Gossypium hirsutum LOC107918475, LOW QUALITY PROTEIN: SNF1-related protein kinase regulatory subunit gamma-1-like

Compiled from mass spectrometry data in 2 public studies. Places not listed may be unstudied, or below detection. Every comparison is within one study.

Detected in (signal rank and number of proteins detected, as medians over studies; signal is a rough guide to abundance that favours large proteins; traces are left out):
mature pollen — no. 1200 of 4400 (1 study)
pollen — no. 540 of 810 (1 study)
pollen, binucleate microspore stage — no. 2000 of 4500 (1 study)
pollen, uninucleate microspore stage — no. 2200 of 4400 (1 study)